Probable ClpA/B-type protease (PA2371), Pseudomonas aeruginosa

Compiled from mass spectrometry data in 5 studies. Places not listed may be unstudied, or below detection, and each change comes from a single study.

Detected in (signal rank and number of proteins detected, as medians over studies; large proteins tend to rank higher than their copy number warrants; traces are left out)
  cultured cells (Pseudomonas aeruginosa with Pseudomonas phage phiKZ) | no. 1800 of 3300 (1 study)
  cultured cells | no. 2100 of 3800 (5 studies, 900 to 2700)

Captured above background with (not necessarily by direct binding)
  streptavidin enrichments of D3 probe-labelled proteins from Pseudomonas aeruginosa PAO1 cells | 10 µM D3 probe enrichment vs DMSO | 2.1-fold (n=4)